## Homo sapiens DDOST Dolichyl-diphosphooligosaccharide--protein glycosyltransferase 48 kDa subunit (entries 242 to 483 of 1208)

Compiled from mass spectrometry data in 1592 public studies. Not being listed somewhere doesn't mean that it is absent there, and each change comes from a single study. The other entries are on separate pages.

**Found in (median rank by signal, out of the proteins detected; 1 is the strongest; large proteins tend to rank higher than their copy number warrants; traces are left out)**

* pheochromocytoma cells; #320 of 3600 (1 study)
* SK-HEP-1 cells; #320 of 3600 (1 study)
* gastric cancer cell lines; #460 of 7500 (1 study)
* C3A cells; #310 of 3400 (1 study)
* transplanted colon organoids; #360 of 4700 (1 study)
* 22Rv1 cells; #380 of 5100 (9 studies, middle half 250 to 510)
* aortic smooth muscle cells; #390 of 5300 (1 study)
* endometrial stromal cells; #190 of 1300 (1 study)
* oral squamous cell carcinoma; #370 of 4600 (1 study)
* DAOY cells; #420 of 5900 (2 studies, 150 to 680)
* MFM223 and MDA-MB-231 cells; #450 of 6900 (1 study)
* NCI-H292 cells; #250 of 2000 (1 study)
* WaGa cells (Homo sapiens with Merkel cell polyomavirus); #360 of 4200 (1 study)
* glioblastoma cells; #330 of 3600 (7 studies, 85 to 1600)
* HCC827 cells; #370 of 4500 (2 studies, 100 to 640)
* leukemic stem/progenitor cells; #490 of 7800 (1 study)
* bone marrow; #340 of 3800 (2 studies, 310 to 370)
* MO3.13 cells; #240 of 1800 (4 studies, 190 to 790)
* A549-ACE2 cells (Homo sapiens with Severe acute respiratory syndrome-related coronavirus); #420 of 5700 (1 study)
* NCI-H838 cells; #310 of 3100 (1 study)
* PC-3 cells; #420 of 5800 (10 studies, middle half 280 to 550)
* ovarian tumor; #480 of 7300 (3 studies, 320 to 770)
* HK-2 cells; #380 of 4600 (2 studies, 270 to 490)
* LGG275 astrocytoma cells; #410 of 5300 (1 study)
* MOLM-13 cells; #390 of 4800 (4 studies, 200 to 960)
* intracellular in epithelial cells (Pseudomonas aeruginosa with Homo sapiens); #370 of 4200 (1 study)
* UPMM3 cells; #320 of 3200 (1 study)
* HPNE cells; #400 of 4900 (1 study)
* iPSC-derived cardiomyocyte differentiation culture; #370 of 4400 (1 study)
* pancreatic tumor epithelium; #320 of 3200 (1 study)
* PeTa cells; #340 of 3700 (1 study)
* A2780 cells; #440 of 6100 (4 studies, 190 to 1000)
* UPMD2 cells; #320 of 3200 (1 study)
* induced neurons; #440 of 5900 (5 studies, 180 to 1300)
* LS1034 cells; #510 of 7900 (1 study)
* ARPE-19 cells; #460 of 6600 (2 studies, 400 to 520)
* EOL-1 cells; #440 of 5900 (1 study)
* LP-1 cells; #520 of 8100 (1 study)
* Caco-2 cells; #390 of 4500 (7 studies, 220 to 2300)
* diffuse intrinsic pontine glioma cells; #300 of 2600 (1 study)
* 92-1 cells; #320 of 2900 (1 study)
* UMRC-2 cells; #290 of 2400 (1 study)
* bone marrow mesenchymal stromal cells; #410 of 4800 (2 studies, 160 to 660)
* hESC-derived organoids; #500 of 7200 (1 study)
* monocyte-derived mature dendritic cells (Homo sapiens with Human alphaherpesvirus 2); #360 of 3900 (1 study)
* KM12 cells; #430 of 5500 (2 studies, 230 to 640)
* D283 Med cells; #570 of 9600 (1 study)
* prostate tumor orthograft (Homo sapiens with Mus musculus); #320 of 3000 (1 study)
* myoblasts (Homo sapiens with Zika virus); #340 of 3300 (1 study)
* Huh1 cells; #450 of 5900 (2 studies, 440 to 460)
* thoracic aorta; #490 of 6800 (1 study)
* A549-ACE2 cells; #450 of 5700 (3 studies, 430 to 600)
* skin-derived mast cells; #380 of 4100 (1 study)
* Ishikawa cells; #440 of 5400 (2 studies, 330 to 550)
* anterior lens capsule; #440 of 5500 (1 study)
* SIG-M5 cells; #460 of 5800 (1 study)
* HEK293 Flp-In cells; #550 of 8400 (1 study)
* mature monocyte-derived dendritic cells (Homo sapiens with human herpesvirus 2); #370 of 3800 (1 study)
* DLD-1 cells; #370 of 3800 (9 studies, middle half 330 to 550)
* colon organoids; #350 of 3300 (3 studies, 300 to 1200)
* lung tumor; #420 of 4700 (5 studies, 280 to 490)
* NCI-H2030 cells; #450 of 5600 (2 studies, 320 to 590)
* A375 cells; #460 of 5600 (16 studies, middle half 370 to 610)
* dermal microvascular endothelial cells; #500 of 6700 (2 studies, 240 to 750)
* liver; #420 of 4700 (21 studies, middle half 330 to 450)
* SCC61 cells; #350 of 3300 (1 study)
* iPSC-derived cardiomyocytes; #420 of 4600 (8 studies, middle half 290 to 580)
* microglia; #520 of 7200 (1 study)
* 451Lu cells; #380 of 4000 (1 study)
* breast cell lines; #300 of 2300 (1 study)
* sonicate fluid; #320 of 2700 (1 study)
* OPM-2 cells; #550 of 8100 (1 study)
* NCI-H1975 cells; #450 of 5500 (2 studies, 360 to 550)
* iPSC-derived macrophages; #410 of 4500 (4 studies, 180 to 1000)
* foreskin fibroblasts; #340 of 3000 (3 studies, 270 to 1500)
* 2102Ep cells; #350 of 3200 (1 study)
* iPSC-derived neurons; #510 of 6800 (6 studies, 130 to 1300)
* KYSE-270 cells; #560 of 8300 (1 study)
* THP-1 cells (Homo sapiens with Semliki Forest virus); #440 of 4900 (1 study)
* mobilized peripheral blood CD34+ cells; #570 of 8300 (1 study)
* pelvis bone marrow; #460 of 5500 (1 study)
* SUM159PT cells; #470 of 5600 (6 studies, 180 to 1000)
* HFF cells infected with parasites (Toxoplasma gondii with Homo sapiens); #400 of 4000 (1 study)
* pancreatic stellate cells; #410 of 4200 (1 study)
* monocyte-derived mature dendritic cells; #390 of 3900 (1 study)
* neural progenitor cells; #480 of 5700 (5 studies, 64 to 860)
* bone marrow stromal cells; #330 of 2800 (2 studies, 86 to 580)
* A431 cells; #490 of 6200 (4 studies, 420 to 610)
* Huh7 cells (Homo sapiens with Zika virus); #270 of 1800 (1 study)
* iPS cells; #360 of 3400 (5 studies, 340 to 810)
* iPSC-derived dopaminergic neurons; #590 of 8800 (1 study)
* ovarian carcinoma; #420 of 4400 (1 study)
* Panc-1 cells; #480 of 5600 (8 studies, middle half 170 to 640)
* SNU-387 cells; #510 of 6300 (2 studies, 310 to 710)
* bone marrow leukemic blasts; #300 of 2200 (1 study)
* honeycomb cyst airway; #380 of 3500 (1 study)
* KM12L4a cells; #480 of 5600 (1 study)
* A549 cells; #510 of 6200 (29 studies, middle half 400 to 640)
* OCI-AML5 cells; #500 of 5900 (1 study)
* MelJuSo cells; #460 of 5000 (2 studies, 420 to 500)
* SK-MEL-147 cells; #580 of 8000 (1 study)
* KBM-7 cells; #560 of 7500 (1 study)
* hepatocytes; #390 of 3500 (7 studies, 250 to 580)
* VCaP cells; #520 of 6300 (2 studies, 480 to 550)
* BLM cells; #570 of 7700 (1 study)
* NT2-D1 cells; #450 of 4800 (1 study)
* kidney tubules; #460 of 5000 (1 study)
* SD-1 cells; #500 of 5700 (1 study)
* Huh7 xenograft tumor (Homo sapiens with Mus musculus); #440 of 4400 (1 study)
* A549-ACE2 cells (Homo sapiens with Severe acute respiratory syndrome coronavirus 2); #500 of 5700 (3 studies, 420 to 630)
* cartilage chondrocytes; #370 of 3100 (1 study)
* low-density neutrophils; #380 of 3200 (1 study)
* WPMY-1 cells; #370 of 3100 (1 study)
* T24 cells; #500 of 5700 (3 studies, 200 to 700)
* mural thrombus; #280 of 1700 (1 study)
* hepatic progenitor cells; #390 of 3400 (1 study)
* A549 cells (Homo sapiens with Influenza A virus); #560 of 7100 (4 studies, 430 to 800)
* K562 cells; #520 of 6000 (22 studies, middle half 310 to 820)
* monocyte-derived mature dendritic cells (Homo sapiens with Human alphaherpesvirus 1); #420 of 3900 (1 study)
* A549 cells (Homo sapiens with Human adenovirus C serotype 5); #500 of 5600 (1 study)
* SW1710 cells; #340 of 2500 (1 study)
* teratoma; #390 of 3400 (1 study)
* Merkel cell carcinoma xenograft tumor (Homo sapiens with Mus musculus); #700 of 11000 (1 study)
* ovary; #410 of 3600 (2 studies, 210 to 610)
* kidney tubular epithelial cells; #650 of 9200 (1 study)
* MCF7 cells; #440 of 4200 (35 studies, middle half 330 to 530)
* colorectal tumor; #430 of 4000 (5 studies, 380 to 800)
* COR-L24 cells; #630 of 8500 (1 study)
* Caco-2 cells (Homo sapiens with Severe acute respiratory syndrome coronavirus 2); #490 of 5100 (4 studies, 270 to 1100)
* 786-O cells; #280 of 1600 (3 studies, 56 to 610)
* HBEC3-KT cells; #470 of 4600 (1 study)
* colorectal cancer organoids; #470 of 4600 (4 studies, 280 to 800)
* HEK293 cells; #510 of 5400 (53 studies, middle half 380 to 670)
* dermal lymphatic endothelial cells; #470 of 4600 (1 study)
* lung alveoli; #280 of 1700 (1 study)
* TIG-3 cells; #560 of 6700 (1 study)
* DKFZ-BT66 cells; #520 of 5700 (1 study)
* endothelial cells; #360 of 2700 (2 studies, 55 to 660)
* dentate gyrus; #490 of 4900 (1 study)
* HAP1 cells; #580 of 7000 (12 studies, middle half 450 to 920)
* podocytes; #360 of 2700 (2 studies, 340 to 380)
* bronchial epithelial cells (Homo sapiens with Severe acute respiratory syndrome-related coronavirus); #510 of 5400 (1 study)
* small intestine epithelium; #210 of 890 (1 study)
* retinal pigment epithelium; #590 of 7100 (1 study)
* H4 neuroglioma cells; #410 of 3500 (1 study)
* HCC1937 cells; #450 of 4100 (1 study)
* LNCaP cells; #500 of 5000 (8 studies, middle half 430 to 560)
* THP-1 macrophages; #440 of 4000 (10 studies, middle half 380 to 630)
* SKM-1 cells; #540 of 6000 (1 study)
* KGN cells; #450 of 4100 (3 studies, 290 to 710)
* U2OS cells; #490 of 4800 (20 studies, middle half 360 to 660)
* bronchial epithelial cells (Homo sapiens with Severe acute respiratory syndrome coronavirus 2); #520 of 5400 (1 study)
* HUVEC-CS cells; #550 of 5900 (1 study)
* bone marrow mesenchymal progenitor cells; #420 of 3500 (1 study)
* aortic valve; #440 of 3800 (1 study)
* BJ-5ta cells; #570 of 6400 (1 study)
* BT-549 cells; #550 of 5900 (4 studies, 240 to 2700)
* gastric tumor stroma; #280 of 1500 (1 study)
* HCT116 cells; #510 of 5100 (34 studies, middle half 380 to 860)
* BJ fibroblasts; #360 of 2500 (1 study)
* iPSC-derived microglia; #500 of 4800 (4 studies, 310 to 680)
* tumor-associated macrophages; #490 of 4700 (2 studies, 200 to 790)
* myotubes; #360 of 2500 (3 studies, 350 to 400)
* umbilical vein endothelial cells; #470 of 4100 (6 studies, 220 to 820)
* U-87 MG cells; #520 of 5200 (4 studies, 100 to 620)
* cancer-associated fibroblasts; #600 of 6700 (2 studies, 210 to 980)
* coronary artery endothelial cells; #460 of 3900 (4 studies, 310 to 600)
* OV81.2 cells; #620 of 7200 (1 study)
* skin mast cells; #400 of 2900 (1 study)
* THP-1 cells (Homo sapiens with Mycobacterium marinum); #410 of 3100 (1 study)
* DU145 cells; #580 of 6200 (2 studies, 210 to 950)
* alveolar type 2 epithelial cells; #380 of 2600 (1 study)
* BEAS-2B cells; #370 of 2500 (3 studies, 330 to 530)
* iPSC-derived myoblasts; #560 of 5700 (1 study)
* cerebral organoids; #540 of 5400 (9 studies, middle half 400 to 720)
* liver microtissues; #270 of 1300 (1 study)
* mature monocyte-derived dendritic cells (Homo sapiens with human herpesvirus 1); #460 of 3800 (1 study)
* air-liquid interface bronchial epithelial cultures (Homo sapiens with Rhinovirus C); #330 of 1900 (1 study)
* BeWo b30 cells; #470 of 4000 (1 study)
* AMO-1 cells; #470 of 3900 (2 studies, 340 to 600)
* adipose-derived stem cells; #420 of 3100 (1 study)
* ReN-derived astrocytes; #360 of 2300 (1 study)
* N/TERT keratinocytes; #510 of 4700 (1 study)
* colon cancer cells; #590 of 6100 (1 study)
* pericytes (Homo sapiens with Human immunodeficiency virus 1 with Severe acute respiratory syndrome coronavirus 2); #610 of 6500 (1 study)
* brain organoids (Homo sapiens with Oropouche virus); #550 of 5200 (1 study)
* duodenum; #280 of 1300 (2 studies, 250 to 300)
* BE(2)-C cells; #560 of 5400 (2 studies, 220 to 910)
* UM-UC-3 cells; #490 of 4100 (2 studies, 410 to 570)
* C-28/I2 cells; #470 of 3800 (1 study)
* adipose tissue mast cells; #420 of 3000 (1 study)
* MCF10A cells; #450 of 3400 (11 studies, middle half 350 to 650)
* pancreatic tumor; #550 of 5100 (4 studies, 510 to 960)
* iPSC-derived astrocytes (Homo sapiens with JC polyomavirus); #670 of 7600 (1 study)
* urothelial tumor cells; #470 of 3700 (1 study)
* bone marrow mesenchymal stem cells; #490 of 4000 (3 studies, 190 to 790)
* SW620 cells; #550 of 5000 (6 studies, 290 to 1200)
* SGBS preadipocytes; #400 of 2600 (1 study)
* infrarenal aorta; #380 of 2300 (1 study)
* OCI-AML3 cells; #500 of 4100 (3 studies, 440 to 2000)
* H1944 cells; #410 of 2700 (1 study)
* myoblasts; #410 of 2700 (2 studies, 380 to 440)
* pericytes (Homo sapiens with Severe acute respiratory syndrome coronavirus 2); #640 of 6500 (1 study)
* A549 cells (Homo sapiens with Influenza B virus); #580 of 5300 (1 study)
* melanoma; #680 of 7300 (3 studies, 510 to 830)
* Ramos cells; #530 of 4500 (5 studies, 390 to 880)
* HEL92.1.7 cells; #610 of 5800 (1 study)
* skeletal muscle myotubes; #470 of 3400 (2 studies, 370 to 560)
* internal thoracic artery endothelial cells; #440 of 3000 (1 study)
* Ewing sarcoma xenograft tumors (Homo sapiens with Mus musculus); #600 of 5600 (1 study)
* SK-BR-3 cells; #600 of 5600 (3 studies, 580 to 650)
* meibomian gland carcinoma cells; #490 of 3800 (1 study)
* peripheral blood mononuclear cells; #620 of 5900 (5 studies, 400 to 1400)
* Patu-T cells; #420 of 2800 (1 study)
* Hep3B2.1-7 cells; #650 of 6600 (1 study)
* ileum; #480 of 3500 (1 study)
* epidermal keratinocytes; #440 of 2900 (3 studies, 200 to 1100)
* vertebral bone marrow; #220 of 760 (1 study)
* stem cell-derived cardiomyocyte aggregates; #510 of 4000 (1 study)
* SK-N-SH cells (Homo sapiens with Japanese encephalitis virus); #460 of 3200 (1 study)
* HEK293T cells; #570 of 4900 (49 studies, middle half 400 to 950)
* HCC38 cells; #250 of 960 (1 study)
* cortical organoids; #570 of 4900 (4 studies, 210 to 980)
* gastric tumor tissue immune cells; #330 of 1600 (1 study)
* dermis; #410 of 2500 (2 studies, 400 to 430)
* hepatocyte spheroids; #470 of 3200 (3 studies, 460 to 480)
* MIA PaCa-2 cells; #590 of 5100 (13 studies, middle half 410 to 860)
* Mast97 cells; #770 of 8700 (1 study)
* decidua; #360 of 1900 (1 study)
* colon; #550 of 4300 (8 studies, middle half 520 to 820)
* Jurkat cells; #660 of 6200 (17 studies, middle half 510 to 1200)
* RMG-1 cells; #420 of 2500 (1 study)
* 293T cells; #610 of 5400 (2 studies, 480 to 740)
* gingival crevicular fluid (Homo sapiens with microbial community); #410 of 2500 (1 study)
* CD4+ T cells; #600 of 5200 (4 studies, 150 to 830)
* chronic lymphocytic leukemia cells; #520 of 3800 (3 studies, 410 to 830)
* KCNR cells; #780 of 8700 (1 study)
* SK-N-SH cells (Homo sapiens with West Nile virus); #480 of 3200 (1 study)
* MDA-MB-435 cells; #380 of 2000 (1 study)
* LUHMES cells; #580 of 4700 (2 studies, 530 to 630)
* 2-cell embryo; #660 of 6100 (1 study)
* T cells; #520 of 3700 (7 studies, 320 to 1200)